== GALNS, N-acetylgalactosamine-6-sulfatase in Homo sapiens [P34059] (entries 1 to 255 of 510) ==

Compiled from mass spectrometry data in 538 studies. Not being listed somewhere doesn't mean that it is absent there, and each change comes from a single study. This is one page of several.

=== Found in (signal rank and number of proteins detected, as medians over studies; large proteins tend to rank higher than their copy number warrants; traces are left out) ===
• sputum | #330 of 2600 (1 study)
• choroid plexus organoids | #880 of 6300 (1 study)
• urine | #440 of 1500 (9 studies, middle half 320 to 590)
• synovial fibroblasts | #1000 of 6000 (1 study)
• cultured adipocytes | #1100 of 6000 (1 study)
• iPSC-derived macrophages | #1100 of 5300 (3 studies, 1000 to 2500)
• blood neutrophils | #990 of 3800 (9 studies, middle half 880 to 1100)
• seminal plasma | #460 of 780 (1 study)
• iPSC-derived microglia | #1200 of 4800 (4 studies, 760 to 2900)
• aqueous humor | #660 of 1500 (2 studies, 610 to 700)
• vitreous humor | #430 of 640 (1 study)
• semen | #620 of 1300 (2 studies, 390 to 850)
• adipose tissue mast cells | #990 of 3000 (1 study)
• neutrophils | #1000 of 2900 (5 studies, 830 to 1400)
• cardiac endothelial cells | #1700 of 8400 (1 study)
• liver endothelial cells | #1700 of 8400 (1 study)
• blood outgrowth endothelial cells | #1800 of 8300 (1 study)
• bone marrow mesenchymal stem cells | #1300 of 4000 (1 study)
• skin mast cells | #1100 of 2900 (1 study)
• bone marrow mesenchymal stromal cells | #1400 of 4800 (2 studies, 1400 to 1500)
• IMR-90 cells | #1800 of 7500 (1 study)
• microglia | #1800 of 7200 (1 study)
• lung endothelial cells | #2000 of 8500 (1 study)
• adrenal gland | #1700 of 6300 (3 studies, 1700 to 3600)
• SaOS-2 cells | #1600 of 5400 (2 studies, 810 to 2500)
• fibroblasts (Homo sapiens with Human betaherpesvirus 5) | #1900 of 6900 (1 study)
• soleus muscle | #1700 of 5800 (1 study)
• kidney endothelial cells | #2100 of 8500 (1 study)
• MCF7 and T47D cells | #2000 of 7400 (1 study)
• aortic endothelial cells | #2200 of 8600 (1 study)
• myospheres | #1200 of 2500 (1 study)
• hESC-derived organoids | #2000 of 7200 (1 study)
• valve interstitial cells | #2100 of 7600 (1 study)
• bone marrow plasma cells | #1700 of 4900 (2 studies, 660 to 2800)
• MO3.13 cells | #1400 of 3100 (1 study)
• cerebrospinal fluid | #930 of 1500 (2 studies, 930 to 940)
• stem cell-derived islets | #1700 of 4700 (1 study)
• skin fibroblasts | #1800 of 5100 (4 studies, 990 to 2300)
• TT cells | #2200 of 8100 (1 study)
• aortic smooth muscle cells | #1800 of 5300 (1 study)
• kidney | #1600 of 3900 (3 studies, 960 to 3400)
• pancreatic duct-like organoids | #1800 of 5200 (2 studies, 1700 to 1900)
• skin tumor | #2100 of 6500 (1 study)
• bronchoalveolar lavage fluid | #1500 of 3300 (2 studies, 540 to 2400)
• skeletal muscle myotubes | #1500 of 3300 (1 study)
• vertebra | #2000 of 5700 (1 study)
• intestinal epithelial cell monolayers | #1900 of 5500 (1 study)
• astrocytes | #1900 of 5600 (1 study)
• T47D cells | #1900 of 5200 (2 studies, 1800 to 1900)
• pelvis | #1900 of 5400 (1 study)
• uterine fluid | #1300 of 2400 (1 study)
• retinal pigment epithelium | #2200 of 7100 (1 study)
• iPSC-derived astrocytes | #2200 of 6800 (4 studies, 1700 to 3400)
• pheochromocytoma cells | #1600 of 3600 (1 study)
• HFFF2 cells | #2200 of 6700 (1 study)
• lymph node perfusate | #1000 of 1500 (1 study)
• endothelial colony forming cells | #2500 of 8300 (1 study)
• astrocytes (Homo sapiens with Human immunodeficiency virus 1 with Severe acute respiratory syndrome coronavirus 2) | #2000 of 5600 (1 study)
• prostate | #1800 of 4700 (2 studies, 1100 to 2600)
• granulosa cells | #1800 of 4600 (3 studies, 1700 to 2500)
• iPSC-derived retinal pigment epithelium | #2400 of 7600 (1 study)
• primary hepatocytes | #2000 of 5400 (2 studies, 1500 to 2500)
• brain endothelial cells | #2500 of 8500 (1 study)
• iPSC-derived neurons | #2300 of 6900 (5 studies, 2000 to 4200)
• adrenal medulla | #1400 of 2400 (1 study)
• colorectal cancer organoids | #2200 of 6300 (2 studies, 1900 to 2600)
• coronary artery endothelial cells | #1800 of 3900 (2 studies, 1600 to 2000)
• myotubes | #2000 of 4800 (1 study)
• astrocytes (Homo sapiens with Severe acute respiratory syndrome coronavirus 2) | #2100 of 5600 (1 study)
• monocyte-derived macrophages | #2200 of 5700 (7 studies, 1600 to 2800)
• jejunal enterocytes | #2300 of 6200 (1 study)
• A549 cells (Homo sapiens with Influenza A virus) | #2800 of 8800 (2 studies, 2600 to 2900)
• MCF7-TR cells | #1700 of 3100 (1 study)
• intestine | #1500 of 2600 (1 study)
• kidney tubulointerstitium | #2500 of 6800 (1 study)
• N/TERT-1 keratinocytes | #2500 of 6900 (1 study)
• kidney cortex | #2400 of 6200 (1 study)
• U-87 MG cells | #2600 of 7400 (3 studies, 1300 to 2800)
• dermal fibroblasts | #2200 of 5300 (6 studies, 1800 to 3500)
• hepatocyte spheroids | #1700 of 3200 (1 study)
• AMO-1 cells | #2200 of 5300 (1 study)
• pancreatic cancer cell lines | #1800 of 3500 (1 study)
• patient-derived tumoroids | #2500 of 6600 (1 study)
• LGG275 astrocytoma cells | #2300 of 5300 (1 study)
• glioblastoma cells | #2600 of 6700 (2 studies, 2100 to 3000)
• bile duct | #2100 of 4600 (1 study)
• liver spheroids | #2400 of 5900 (1 study)
• HFFF2 cells (Homo sapiens with Human betaherpesvirus 5) | #2600 of 6800 (1 study)
• gingival crevicular fluid (Homo sapiens with microbial community) | #1600 of 2500 (1 study)
• THP-1 cells | #2500 of 6000 (3 studies, 2300 to 3200)
• AML cells | #2500 of 6000 (3 studies, 2300 to 4200)
• glioblastoma primary cells | #1800 of 3200 (1 study)
• SiHa cells (Homo sapiens with Human papillomavirus type 16) | #2000 of 3900 (1 study)
• skull | #2100 of 4200 (2 studies, 1900 to 2400)
• H1299 cells | #2800 of 7500 (2 studies, 1100 to 4500)
• iPSC-derived midbrain dopaminergic neurons | #2700 of 6800 (2 studies, 1700 to 3600)
• dental pulp stem cells | #2200 of 4400 (1 study)
• iPSC-derived endothelial cells | #2700 of 6700 (1 study)
• low-density neutrophils | #1800 of 3100 (1 study)
• cerebral organoids | #2700 of 6800 (5 studies, 350 to 4700)
• colorectal tumor | #3300 of 10000 (1 study)
• lung adenocarcinoma cells | #2800 of 7100 (2 studies, 2500 to 3100)
• neurons | #2500 of 5800 (1 study)
• HUVEC | #2900 of 7500 (4 studies, 2300 to 4100)
• MEL202 R625G-DEG cells | #3000 of 7900 (1 study)
• lung | #3200 of 8800 (3 studies, 2700 to 3700)
• MRC-5 cells | #2600 of 5900 (1 study)
• cerebellum | #2100 of 3800 (1 study)
• double-positive cells | #2600 of 5800 (1 study)
• proximal tubular epithelial cells | #2800 of 6400 (1 study)
• differentiated neural progenitor cells | #2700 of 5900 (1 study)
• differentiated neurons | #2000 of 3200 (1 study)
• articular chondrocytes | #3000 of 7200 (1 study)
• CHLA-266 cells | #1800 of 2700 (1 study)
• peripheral blood AML blasts | #2600 of 5500 (1 study)
• hepatocyte-like cells | #2000 of 3300 (1 study)
• hepatocytes | #2300 of 4300 (6 studies, 1800 to 3400)
• MRC-5 cells (Homo sapiens with Simian adenovirus Y25 with Severe acute respiratory syndrome coronavirus 2) | #2700 of 5900 (1 study)
• AML blasts | #2700 of 5800 (2 studies, 2300 to 3200)
• pancreatic neuroendocrine neoplasm | #3000 of 7000 (1 study)
• nasal epithelium ALI culture (Homo sapiens with Severe acute respiratory syndrome coronavirus 2) | #2400 of 4300 (1 study)
• nasal epithelium ALI culture | #2400 of 4300 (1 study)
• peripheral blood leukemia cells | #2700 of 5600 (3 studies, 2300 to 3000)
• foreskin fibroblasts | #3100 of 7200 (1 study)
• ERα-CALUX cells | #2500 of 4700 (1 study)
• brown adipocytes | #2000 of 3100 (1 study)
• pancreatic cancer cells | #3100 of 7000 (2 studies, 2400 to 3800)
• synovial membrane | #3100 of 7000 (1 study)
• cartilage chondrocytes | #2100 of 3100 (1 study)
• circulating osteoprogenitor cells | #2000 of 2900 (1 study)
• KYSE-270 cells | #3400 of 8300 (1 study)
• MCF-7 cells | #3100 of 6900 (15 studies, middle half 2600 to 3800)
• kidney tubular epithelial cells | #3600 of 9200 (1 study)
• U937 cells | #2500 of 4600 (4 studies, 2000 to 2900)
• lentoid bodies | #3500 of 8700 (1 study)
• NCI-H2030 cells | #2800 of 5600 (2 studies, 2600 to 3000)
• HFF-1 cells (Homo sapiens with Human betaherpesvirus 5) | #2700 of 5100 (1 study)
• QH cells | #2200 of 3500 (1 study)
• NB4 cells | #2600 of 4900 (2 studies, 2000 to 3300)
• iPSC-derived cardiomyocytes | #3000 of 6400 (4 studies, 2700 to 3500)
• H4 cells | #2700 of 5100 (1 study)
• iPSC-derived neural cells | #3400 of 8300 (1 study)
• monocyte-derived mature dendritic cells (Homo sapiens with Human alphaherpesvirus 2) | #2400 of 3900 (1 study)
• ARPE-19 cells | #3100 of 6600 (2 studies, 3000 to 3100)
• leukemic stem/progenitor cells | #3400 of 7800 (1 study)
• HLE-B3 cells | #2600 of 4600 (1 study)
• liver metastasis | #3200 of 7000 (1 study)
• mesangial cells | #3200 of 6800 (1 study)
• Calu-3 cells | #3300 of 7400 (2 studies, 3200 to 3500)
• T cells | #2800 of 5100 (1 study)
• BT-20 cells | #3000 of 6000 (2 studies, 2400 to 3600)
• hepatic stellate cells | #3100 of 6400 (1 study)
• HUVEC-CS cells | #3000 of 5900 (1 study)
• paraganglioma | #2300 of 3500 (1 study)
• subcutaneous adipose tissue | #2700 of 4800 (2 studies, 1800 to 3600)
• cervical squamous cell carcinoma cells | #3100 of 6300 (1 study)
• monocyte-derived mature dendritic cells (Homo sapiens with Human alphaherpesvirus 1) | #2400 of 3900 (1 study)
• SU.86.86 cells | #3500 of 7900 (1 study)
• coronary artery smooth muscle cells | #2300 of 3400 (1 study)
• jejunal mucosa | #3200 of 6400 (1 study)
• vertebra bone marrow | #2900 of 5400 (1 study)
• intestinal organoid monolayers (Homo sapiens with microbial community) | #3100 of 6300 (1 study)
• acute myeloid leukemia cells | #2600 of 4300 (1 study)
• monocyte-derived mature dendritic cells | #2500 of 3800 (1 study)
• Tig120 fibroblasts | #2300 of 3500 (1 study)
• skin organoid epidermis | #3400 of 7100 (1 study)
• Jurkat cells | #3500 of 7500 (3 studies, 3400 to 4600)
• H441 cells | #3600 of 7700 (2 studies, 2800 to 4300)
• AsPC-1 cells | #3300 of 6700 (1 study)
• HFFF-TERT fibroblasts (Homo sapiens with human cytomegalovirus) | #3100 of 5800 (1 study)
• diffuse intrinsic pontine glioma cells | #2500 of 3800 (1 study)
• pleura | #3000 of 5500 (1 study)
• 22Rv1 cells | #3500 of 7300 (1 study)
• induced hepatocytes | #3100 of 5900 (1 study)
• pelvis bone marrow | #3000 of 5500 (1 study)
• urothelial tumor cells | #2500 of 3700 (1 study)
• colon | #3100 of 5800 (2 studies, 2400 to 3900)
• liver | #2900 of 4900 (13 studies, middle half 2400 to 3200)
• pancreatic tumor | #3700 of 8200 (2 studies, 3400 to 4100)
• BeWo b30 cells | #2600 of 4000 (1 study)
• mature monocyte-derived dendritic cells (Homo sapiens with human herpesvirus 1) | #2500 of 3800 (1 study)
• EA.hy926 cells | #3700 of 7900 (2 studies, 3600 to 3800)
• HFF-1 cells | #3500 of 7200 (2 studies, 3200 to 3800)
• Hs 578T cells | #3100 of 5600 (2 studies, 2900 to 3300)
• germinal vesicle oocytes | #3300 of 6000 (1 study)
• organotypic epidermis | #3400 of 6700 (1 study)
• Calu-3 cells (Homo sapiens with Severe acute respiratory syndrome coronavirus 2) | #3600 of 7400 (3 studies, 3500 to 4200)
• U2OS cells | #3400 of 6700 (10 studies, middle half 2700 to 4200)
• white matter | #3500 of 6900 (1 study)
• pericytes | #3400 of 6500 (1 study)
• SK-OV-3 cells | #2800 of 4400 (2 studies, 2500 to 3200)
• embryonic stem cells | #4100 of 9000 (3 studies, 3600 to 5400)
• iPSC-derived midbrain progenitor cells | #3500 of 6700 (1 study)
• Ewing sarcoma cells | #3700 of 7300 (1 study)
• cholangiocytes | #3700 of 7500 (1 study)
• HT-1080 cells | #4000 of 8900 (1 study)
• pancreas | #3400 of 6300 (2 studies, 2700 to 4100)
• placenta barrier model | #3600 of 7000 (1 study)
• A549 cells | #3700 of 7200 (19 studies, middle half 3200 to 4000)
• KG-1 cells | #3400 of 6000 (1 study)
• occipital artery | #2800 of 4200 (1 study)
• cancer-associated fibroblasts | #3600 of 6700 (2 studies, 3300 to 3800)
• NCI-H660 cells | #4200 of 9500 (1 study)
• colon organoids | #3600 of 6800 (1 study)
• colon cancer cells | #3400 of 6100 (1 study)
• colon goblet cells | #3600 of 6800 (1 study)
• MDA-MB-415 cells | #2800 of 4000 (1 study)
• DKFZ-BT66 cells | #3300 of 5700 (1 study)
• cerebral cortex | #3200 of 5200 (2 studies, 1900 to 4500)
• lung tumor | #3400 of 5900 (2 studies, 3000 to 3800)
• MV4-11 cells | #3700 of 7000 (4 studies, 2800 to 4600)
• 2-cell embryo | #3500 of 6100 (1 study)
• pericytes (Homo sapiens with Severe acute respiratory syndrome coronavirus 2) | #3600 of 6500 (1 study)
• KGN cells | #2800 of 4100 (1 study)
• temporal artery | #2900 of 4200 (1 study)
• AC16 cells (Homo sapiens with Severe acute respiratory syndrome coronavirus 2) | #3000 of 4400 (1 study)
• Ewing sarcoma xenograft tumors (Homo sapiens with Mus musculus) | #3300 of 5600 (1 study)
• K562 cells | #4000 of 8100 (3 studies, 3900 to 5600)
• kidney organoids | #2900 of 4200 (1 study)
• umbilical vein endothelial cells | #3400 of 5600 (2 studies, 3200 to 3500)
• Panc-1 cells | #3700 of 6600 (5 studies, 3100 to 3900)
• cultured breast cell line | #3800 of 6900 (1 study)
• neural progenitor cells | #3900 of 7300 (3 studies, 3100 to 4200)
• pericytes (Homo sapiens with Human immunodeficiency virus 1 with Severe acute respiratory syndrome coronavirus 2) | #3700 of 6500 (1 study)
• fibroblasts | #3900 of 7300 (3 studies, 2100 to 4000)
• enteroids | #3600 of 6300 (1 study)
• Merkel cell carcinoma xenograft tumor (Homo sapiens with Mus musculus) | #4700 of 11000 (1 study)
• GP2d cells | #3800 of 6700 (1 study)
• fibroblasts (Homo sapiens with Murine respirovirus) | #3900 of 7300 (1 study)
• A549-hACE2 cells | #3800 of 6700 (1 study)
• left ventricle | #3800 of 6700 (2 studies, 3500 to 4100)
• induced neurons | #4000 of 7600 (3 studies, 3500 to 5700)
• HFFF-TERT fibroblasts (Homo sapiens with Human betaherpesvirus 5) | #3900 of 7000 (2 studies, 3500 to 4200)
• SK-MEL-239 cells | #3200 of 4700 (1 study)
• brain | #3700 of 6300 (1 study)
• BT-549 cells | #4000 of 7200 (2 studies, 2900 to 5100)
• KURAMOCHI cells | #3300 of 5100 (1 study)
• testis | #3600 of 5700 (1 study)
• BT40 cells | #3200 of 4600 (1 study)
• BJ-5ta cells | #3800 of 6400 (1 study)
• Caco-2 cells | #3900 of 6800 (3 studies, 3100 to 4500)
• A549-hACE2 cells (Homo sapiens with Severe acute respiratory syndrome coronavirus 2) | #3900 of 6700 (1 study)
• AC16 cells | #3800 of 6500 (2 studies, 3800 to 3900)
• pancreatic islets | #4000 of 6900 (1 study)
• iPSC-derived neuronal cells | #4200 of 7600 (1 study)
• A-498 cells | #4100 of 7400 (1 study)
• A549 cells (Homo sapiens with Simian adenovirus Y25 with Severe acute respiratory syndrome coronavirus 2) | #3800 of 6400 (1 study)
• OV231 cells | #4100 of 7200 (1 study)
• iPSC-derived dopaminergic neurons | #4500 of 8800 (1 study)
• HepG2 cells | #4300 of 8000 (10 studies, middle half 2600 to 4900)
• jejunal enteroids | #4000 of 6700 (1 study)
• Caco-2 cells (Homo sapiens with Severe acute respiratory syndrome coronavirus 2) | #3800 of 6300 (2 studies, 3200 to 4500)
• SK-MEL-28 cells | #5100 of 11000 (1 study)
• embryoid bodies | #4100 of 7200 (1 study)
• neural stem cells | #4500 of 8400 (2 studies, 4200 to 4800)